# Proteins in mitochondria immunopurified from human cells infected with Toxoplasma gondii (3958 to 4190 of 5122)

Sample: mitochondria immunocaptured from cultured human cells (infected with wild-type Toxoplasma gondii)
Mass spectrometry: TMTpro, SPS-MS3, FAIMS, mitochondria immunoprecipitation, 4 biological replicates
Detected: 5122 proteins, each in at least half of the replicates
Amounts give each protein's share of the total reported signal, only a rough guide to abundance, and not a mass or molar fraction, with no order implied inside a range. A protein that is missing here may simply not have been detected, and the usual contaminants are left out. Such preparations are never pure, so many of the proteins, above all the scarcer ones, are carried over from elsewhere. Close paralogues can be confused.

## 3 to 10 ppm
gene	protein	matched_species	known_location
ACTR8	Actin-related protein 8	Homo sapiens	nucleus and chromosome
ADCK1	AarF domain-containing protein kinase 1	Homo sapiens	mitochondrion
AGO3	Protein argonaute-3	Homo sapiens	cytoplasm and p-body
AHDC1	Transcription factor Gibbin	Homo sapiens	nucleus and chromosome
ANKRD11	Ankyrin repeat domain-containing protein 11	Homo sapiens	nucleus
AP1AR	AP-1 complex-associated regulatory protein	Homo sapiens	Golgi and late endosome
AP2M1	AP-2 complex subunit mu	Homo sapiens	cell membrane and membrane
APOL2	Apolipoprotein L2	Homo sapiens	cytoplasm
ARHGAP21	Rho GTPase-activating protein 21	Homo sapiens	Golgi and cell junction
ARID3A	AT-rich interactive domain-containing protein 3A	Homo sapiens	nucleus and cytoplasm
ATP6V1C1	V-type proton ATPase subunit C 1	Homo sapiens	cytoplasmic vesicle and secretory vesicle
B4GALT1	Beta-1,4-galactosyltransferase 1	Homo sapiens	Golgi and cell membrane
BECN1	Beclin-1	Homo sapiens	cytoplasm and Golgi
BRD4	Bromodomain-containing protein 4	Homo sapiens	nucleus and chromosome
BTN2A1/BTN2A2	Butyrophilin subfamily 2 member A1	Homo sapiens	membrane
CASP8AP2	CASP8-associated protein 2	Homo sapiens	cytoplasm and nucleus
CCDC12	Coiled-coil domain-containing protein 12	Homo sapiens	
CCDC9	Coiled-coil domain-containing protein 9	Homo sapiens	
CD109	CD109 antigen	Homo sapiens	cell membrane
CDCA7	Cell division cycle-associated protein 7	Homo sapiens	nucleus and cytoplasm
CGA	Glycoprotein hormones alpha chain	Homo sapiens	secreted
CHID1	Chitinase domain-containing protein 1	Homo sapiens	secreted and lysosome
CHLSN	Protein cholesin	Homo sapiens	secreted
COL4A3	Collagen alpha-3(IV) chain	Homo sapiens	secreted and extracellular space
CREB5	Cyclic AMP-responsive element-binding protein 5	Homo sapiens	nucleus
CRNKL1	Crooked neck-like protein 1	Homo sapiens	nucleus
CSTF2	Cleavage stimulation factor subunit 2	Homo sapiens	nucleus
CTPS2	CTP synthase 2	Homo sapiens	
CUL1	Cullin-1	Homo sapiens	
DAZAP1	DAZ-associated protein 1	Homo sapiens	cytoplasm and nucleus
DDAH1	N(G),N(G)-dimethylarginine dimethylaminohydrolase 1	Homo sapiens	
DDX20	Probable ATP-dependent RNA helicase DDX20	Homo sapiens	cytoplasm and nucleus
DHCR24	Delta(24)-sterol reductase	Homo sapiens	endoplasmic reticulum and Golgi
DHX34	Probable ATP-dependent RNA helicase DHX34	Homo sapiens	
DLG1	Disks large homolog 1	Homo sapiens	cell membrane and basolateral cell membrane
DLGAP5	Disks large-associated protein 5	Homo sapiens	nucleus and cytoplasm
DNAJC21	DnaJ homolog subfamily C member 21	Homo sapiens	cytoplasm and nucleus
DTWD2	tRNA-uridine aminocarboxypropyltransferase 2	Homo sapiens	cytoplasm and nucleus
EEA1	Early endosome antigen 1	Homo sapiens	cytoplasm and early endosome membrane
EIF2B2	Translation initiation factor eIF2B subunit beta	Homo sapiens	cytoplasm and cytosol
EIF3K	Eukaryotic translation initiation factor 3 subunit K	Homo sapiens	nucleus and cytoplasm
EPHX1	Epoxide hydrolase 1	Homo sapiens	microsome membrane and endoplasmic reticulum
EPN1	Epsin-1	Homo sapiens	cytoplasm and cell membrane
F8A1	40-kDa huntingtin-associated protein	Homo sapiens	cytoplasm and nucleus
FAM241B	Protein FAM241B	Homo sapiens	membrane
FARSB	Phenylalanine--tRNA ligase beta subunit	Homo sapiens	cytoplasm
FASTKD3	FAST kinase domain-containing protein 3, mitochondrial	Homo sapiens	mitochondrion
FKBP7	Peptidyl-prolyl cis-trans isomerase FKBP7	Homo sapiens	endoplasmic reticulum
FOXK1	Forkhead box protein K1	Homo sapiens	nucleus and cytoplasm
GNL1	Guanine nucleotide-binding protein-like 1	Homo sapiens	
GPD1L	Glycerol-3-phosphate dehydrogenase 1-like protein	Homo sapiens	cytoplasm
GRAMD1A	Protein Aster-A	Homo sapiens	endoplasmic reticulum and cell membrane
GTF3C2	General transcription factor 3C polypeptide 2	Homo sapiens	nucleus
GTPBP2	GTP-binding protein 2	Homo sapiens	
HAUS3	HAUS augmin-like complex subunit 3	Homo sapiens	cytoplasm and cytoskeleton
HELLS	Lymphoid-specific helicase	Homo sapiens	nucleus
HMGB3	High mobility group protein B3	Homo sapiens	nucleus and chromosome
HRAS	GTPase HRas	Homo sapiens	cell membrane and Golgi
HSPG2	Basement membrane-specific heparan sulfate proteoglycan core protein	Homo sapiens	secreted and extracellular space
IPO5	Importin-5	Homo sapiens	cytoplasm and nucleus
ISG15	Ubiquitin-like protein ISG15	Homo sapiens	cytoplasm and secreted
ITPA	Inosine triphosphate pyrophosphatase	Homo sapiens	cytoplasm
JPT1	Jupiter microtubule associated homolog 1	Homo sapiens	nucleus and cytoplasm
KAT6A	Histone acetyltransferase KAT6A	Homo sapiens	nucleus and nucleolus
KAT6B	Histone acetyltransferase KAT6B	Homo sapiens	nucleus
KAT7	Histone acetyltransferase KAT7	Homo sapiens	nucleus and chromosome
KMT2B	Histone-lysine N-methyltransferase 2B	Homo sapiens	nucleus
KRR1	KRR1 small subunit processome component homolog	Homo sapiens	nucleus and nucleolus
L3MBTL3	Lethal(3)malignant brain tumor-like protein 3	Homo sapiens	nucleus
LENG1	Leukocyte receptor cluster member 1	Homo sapiens	
LIFR	Leukemia inhibitory factor receptor	Homo sapiens	cell membrane and secreted
LIN54	Protein lin-54 homolog	Homo sapiens	nucleus
LNPK	Endoplasmic reticulum junction formation protein lunapark	Homo sapiens	endoplasmic reticulum
LSR	Lipolysis-stimulated lipoprotein receptor	Homo sapiens	cell membrane and cell junction
LYN/HCK	Tyrosine-protein kinase Lyn	Homo sapiens	cell membrane and nucleus
MBNL1	Muscleblind-like protein 1	Homo sapiens	nucleus and cytoplasm
MCM10	Protein MCM10 homolog	Homo sapiens	nucleus
MCM6	DNA replication licensing factor MCM6	Homo sapiens	nucleus and chromosome
MED27	Mediator of RNA polymerase II transcription subunit 27	Homo sapiens	nucleus
MED30	Mediator of RNA polymerase II transcription subunit 30	Homo sapiens	nucleus
MMS19	MMS19 nucleotide excision repair protein homolog	Homo sapiens	nucleus and cytoplasm
MPHOSPH8	M-phase phosphoprotein 8	Homo sapiens	nucleus and chromosome
MSANTD3	Myb/SANT-like DNA-binding domain-containing protein 3	Homo sapiens	
MSANTD7	Myb/SANT-like DNA-binding domain-containing protein 7	Homo sapiens	
MSL2	E3 ubiquitin-protein ligase MSL2	Homo sapiens	nucleus and chromosome
MTF2	Metal-response element-binding transcription factor 2	Homo sapiens	nucleus
MUS81	Structure-specific endonuclease subunit MUS81	Homo sapiens	nucleus and nucleolus
MYO18A	Unconventional myosin-XVIIIa	Homo sapiens	Golgi and cytoplasm
MYO1B	Unconventional myosin-Ib	Homo sapiens	
MYO9B	Unconventional myosin-IXb	Homo sapiens	cytoplasm and cell cortex
NAGPA	N-acetylglucosamine-1-phosphodiester alpha-N-acetylglucosaminidase	Homo sapiens	Golgi
NBN	Nibrin	Homo sapiens	nucleus and chromosome
NCOA5	Nuclear receptor coactivator 5	Homo sapiens	nucleus
NEURL4	Neuralized-like protein 4	Homo sapiens	cytoplasm and cytoskeleton
NHS	Actin remodeling regulator NHS	Homo sapiens	apical cell membrane and cell projection
NOC4L	Nucleolar complex protein 4 homolog	Homo sapiens	nucleus and nucleolus
NPTN	Neuroplastin	Homo sapiens	cell membrane and postsynaptic density
NSUN3	tRNA (cytosine(34)-C(5))-methyltransferase, mitochondrial	Homo sapiens	mitochondrion
NVL	Nuclear valosin-containing protein-like	Homo sapiens	nucleus and nucleoplasm
OSGEP	tRNA N6-adenosine threonylcarbamoyltransferase	Homo sapiens	cytoplasm and nucleus
OTUD4	OTU domain-containing protein 4	Homo sapiens	cytoplasm and nucleus
OVCA2	Esterase OVCA2	Homo sapiens	
PALM	Paralemmin-1	Homo sapiens	cell membrane and cell projection
PAPSS2	Bifunctional 3'-phosphoadenosine 5'-phosphosulfate synthase 2	Homo sapiens	
PARD6B	Partitioning defective 6 homolog beta	Homo sapiens	cytoplasm and cell membrane
PCOLCE	Procollagen C-endopeptidase enhancer 1	Homo sapiens	secreted
PIGS	GPI-anchor transamidase component PIGS	Homo sapiens	endoplasmic reticulum
PIH1D1	PIH1 domain-containing protein 1	Homo sapiens	nucleus
PLPP6	Polyisoprenoid diphosphate/phosphate phosphohydrolase PLPP6	Homo sapiens	endoplasmic reticulum and nucleus
PML	Protein PML	Homo sapiens	nucleus and nucleoplasm
PODXL2	Podocalyxin-like protein 2	Homo sapiens	membrane
POGZ	Pogo transposable element with ZNF domain	Homo sapiens	nucleus and chromosome
POLB	DNA polymerase beta	Homo sapiens	nucleus and cytoplasm
POLR1C	DNA-directed RNA polymerases I and III subunit RPAC1	Homo sapiens	nucleus and nucleolus
PPIG	Peptidyl-prolyl cis-trans isomerase G	Homo sapiens	nucleus
PPP1R18	Phostensin	Homo sapiens	cytoplasm and cytoskeleton
PPP5C	Serine/threonine-protein phosphatase 5	Homo sapiens	nucleus and cytoplasm
PRPF38A	Pre-mRNA-splicing factor 38A	Homo sapiens	nucleus
PSMD2	26S proteasome non-ATPase regulatory subunit 2	Homo sapiens	
PTPN13	Tyrosine-protein phosphatase non-receptor type 13	Homo sapiens	cytoplasm and cytoskeleton
PUM3	Pumilio homolog 3	Homo sapiens	nucleus and nucleolus
RAB3D	Ras-related protein Rab-3D	Homo sapiens	cell membrane
RAB3GAP2	Rab3 GTPase-activating protein non-catalytic subunit	Homo sapiens	cytoplasm and endoplasmic reticulum
RASAL2	Ras GTPase-activating protein nGAP	Homo sapiens	
RBM7	RNA-binding protein 7	Homo sapiens	nucleus and nucleoplasm
REEP3	Receptor expression-enhancing protein 3	Homo sapiens	endoplasmic reticulum
RPE	Ribulose-phosphate 3-epimerase	Homo sapiens	
S100A13	Protein S100-A13	Homo sapiens	cytoplasm and secreted
SART3	Spliceosome associated factor 3, U4/U6 recycling protein	Homo sapiens	nucleus and nucleoplasm
SEH1L	Nucleoporin SEH1	Homo sapiens	chromosome and centromere
SF3B6	Splicing factor 3B subunit 6	Homo sapiens	nucleus
SGMS1	Phosphatidylcholine:ceramide cholinephosphotransferase 1	Homo sapiens	Golgi
SHPRH	E3 ubiquitin-protein ligase SHPRH	Homo sapiens	
SIN3A	Paired amphipathic helix protein Sin3a	Homo sapiens	nucleus and nucleolus
SINHCAF	SIN3-HDAC complex-associated factor	Homo sapiens	nucleus
SLC38A2	Sodium-coupled neutral amino acid symporter 2	Homo sapiens	cell membrane
SLC5A4	Probable glucose sensor protein SLC5A4	Homo sapiens	cell membrane
SMARCD3	SWI/SNF-related matrix-associated actin-dependent regulator of chromatin subfamily D member 3	Homo sapiens	nucleus
SMTN	Smoothelin	Homo sapiens	cytoplasm and cytoskeleton
SNX12	Sorting nexin-12	Homo sapiens	membrane
SNX2	Sorting nexin-2	Homo sapiens	early endosome membrane and cell projection
SPTLC2	Serine palmitoyltransferase 2	Homo sapiens	endoplasmic reticulum
SRM	Spermidine synthase	Homo sapiens	
SS18L1	Calcium-responsive transactivator	Homo sapiens	nucleus and chromosome
STX3	Syntaxin-3	Homo sapiens	apical cell membrane and nucleus
TAF1D	TATA box-binding protein-associated factor RNA polymerase I subunit D	Homo sapiens	nucleus
TANC1	Protein TANC1	Homo sapiens	postsynaptic density
TEDC1	Tubulin epsilon and delta complex protein 1	Homo sapiens	cell projection and cilium
TGGT1_201680	Putative eukaryotic initiation factor-3 subunit 10	Toxoplasma gondii	
TGGT1_203780	Uncharacterized protein	Toxoplasma gondii	
TGGT1_213240	Transmembrane protein	Toxoplasma gondii	
TGGT1_213920	Uncharacterized protein	Toxoplasma gondii	
TGGT1_215350	Uncharacterized protein	Toxoplasma gondii	
TGGT1_215430	Uncharacterized protein	Toxoplasma gondii	
TGGT1_215470	Ribosomal protein	Toxoplasma gondii	
TGGT1_215775	Rhoptry protein ROP8	Toxoplasma gondii	
TGGT1_215950	HTH CENPB-type domain-containing protein	Toxoplasma gondii	
TGGT1_216560	Ribosomal RNA-processing protein 8	Toxoplasma gondii	
TGGT1_217220	E3 ubiquitin protein ligase	Toxoplasma gondii	
TGGT1_230340	Uncharacterized protein	Toxoplasma gondii	
TGGT1_230850	Uncharacterized protein	Toxoplasma gondii	
TGGT1_232050	DnaJ domain-containing protein	Toxoplasma gondii	
TGGT1_233100	Prohibitin	Toxoplasma gondii	
TGGT1_238040B	protein disulfide-isomerase	Toxoplasma gondii	
TGGT1_238950	Putative fatty acyl-CoA desaturase	Toxoplasma gondii	
TGGT1_239020	ABC transporter transmembrane region domain-containing protein	Toxoplasma gondii	
TGGT1_240640	Casein kinase I	Toxoplasma gondii	
TGGT1_241710	Myosin heavy chain	Toxoplasma gondii	
TGGT1_243960	Nuclear transport factor 2 (Ntf2) domain-containing protein	Toxoplasma gondii	
TGGT1_244210	RNA polymerase-associated protein RTF1	Toxoplasma gondii	
TGGT1_246100	Putative phosducin	Toxoplasma gondii	
TGGT1_247400	Transmembrane protein	Toxoplasma gondii	
TGGT1_247450	C3H1-type domain-containing protein	Toxoplasma gondii	
TGGT1_253440	non-specific serine/threonine protein kinase	Toxoplasma gondii	
TGGT1_254390	CRAL/TRIO domain-containing protein	Toxoplasma gondii	
TGGT1_256050	Signal recognition particle 14 kDa protein	Toxoplasma gondii	
TGGT1_259240	40S ribosomal protein S21	Toxoplasma gondii	
TGGT1_261460	FACT complex subunit SSRP1	Toxoplasma gondii	
TGGT1_262400	Lipase	Toxoplasma gondii	
TGGT1_265310	Putative heat shock protein 40	Toxoplasma gondii	
TGGT1_265370	Uncharacterized protein	Toxoplasma gondii	
TGGT1_270960	Digestive organ expansion factor-like protein	Toxoplasma gondii	
TGGT1_271060	Sec1 family protein	Toxoplasma gondii	
TGGT1_272660	Inhibitor of cysteine protease 2	Toxoplasma gondii	
TGGT1_272710	AP2 domain transcription factor AP2VIII-4	Toxoplasma gondii	
TGGT1_273120	SAG-related sequence SRS30C	Toxoplasma gondii	
TGGT1_275650	Uncharacterized protein	Toxoplasma gondii	
TGGT1_275860	Dense granule protein GRA12	Toxoplasma gondii	
TGGT1_289130	Transmembrane protein	Toxoplasma gondii	
TGGT1_290910	Uncharacterized protein	Toxoplasma gondii	
TGGT1_292920	Putative heat shock protein 75	Toxoplasma gondii	
TGGT1_294610	Putative histone lysine methyltransferase, SET	Toxoplasma gondii	
TGGT1_297900	Uncharacterized protein	Toxoplasma gondii	
TGGT1_297960A	Rhoptry neck protein RON6	Toxoplasma gondii	
TGGT1_299070	pyruvate kinase	Toxoplasma gondii	
TGGT1_300330	GCF C-terminal domain-containing protein	Toxoplasma gondii	
TGGT1_309560	Nmda receptor glutamate-binding chain	Toxoplasma gondii	
TGGT1_309930	Alpha-galactosidase	Toxoplasma gondii	
TGGT1_310950	AP2 domain transcription factor AP2XI-3	Toxoplasma gondii	
TGGT1_311230	Transmembrane protein	Toxoplasma gondii	
TGGT1_313380	Uncharacterized protein	Toxoplasma gondii	
TGGT1_316400B	Tubulin alpha chain	Toxoplasma gondii	
TGGT1_316430	non-specific serine/threonine protein kinase	Toxoplasma gondii	
TGOLN2	Trans-Golgi network integral membrane protein 2	Homo sapiens	cell membrane and Golgi
TIMM17A	Mitochondrial import inner membrane translocase subunit Tim17-A	Homo sapiens	mitochondrion
TMEM201	Transmembrane protein 201	Homo sapiens	nucleus and cytoplasm
TMEM205	Transmembrane protein 205	Homo sapiens	membrane
TP53RK	EKC/KEOPS complex subunit TP53RK	Homo sapiens	cytoplasm and nucleus
TPD52L1	Tumor protein D53	Homo sapiens	
TPT1	Translationally-controlled tumor protein	Homo sapiens	cytoplasm
TRIM24	Transcription intermediary factor 1-alpha	Homo sapiens	nucleus and cytoplasm
TRIM7	E3 ubiquitin-protein ligase TRIM7	Homo sapiens	nucleus and cytoplasm
TRMT2A	tRNA (uracil-5-)-methyltransferase homolog A	Homo sapiens	cytoplasm and cytosol
TUBB3	Tubulin beta-3 chain	Homo sapiens	cytoplasm and cytoskeleton
TUBG1/TUBG2	Tubulin gamma-1 chain	Homo sapiens	cytoplasm and cytoskeleton
TUT4	Terminal uridylyltransferase 4	Homo sapiens	nucleus and cytoplasm
UGGT2	UDP-glucose:glycoprotein glucosyltransferase 2	Homo sapiens	endoplasmic reticulum
UVSSA	UV-stimulated scaffold protein A	Homo sapiens	chromosome
WDR55	WD repeat-containing protein 55	Homo sapiens	nucleus and nucleolus
WDR76	WD repeat-containing protein 76	Homo sapiens	
WWTR1	WW domain-containing transcription regulator protein 1	Homo sapiens	nucleus and cytoplasm
YAF2	YY1-associated factor 2	Homo sapiens	nucleus
YIPF3	Protein YIPF3	Homo sapiens	cell membrane and cytoplasm
ZNF143	Zinc finger protein 143	Homo sapiens	nucleus
ZNF205	Transcriptional repressor RHIT	Homo sapiens	nucleus
ZNF35	Zinc finger protein 35	Homo sapiens	nucleus
ZNF462	Zinc finger protein 462	Homo sapiens	nucleus
ZNF524	Zinc finger protein 524	Homo sapiens	nucleus
ZNF622	Cytoplasmic 60S subunit biogenesis factor ZNF622	Homo sapiens	cytoplasm and nucleus
ZNF668	Zinc finger protein 668	Homo sapiens	nucleus
ZRANB2	Zinc finger Ran-binding domain-containing protein 2	Homo sapiens	nucleus
ZSCAN5A/ZSCAN5DP	Zinc finger and SCAN domain-containing protein 5A	Homo sapiens	nucleus
ZYX	Zyxin	Homo sapiens	cytoplasm and cytoskeleton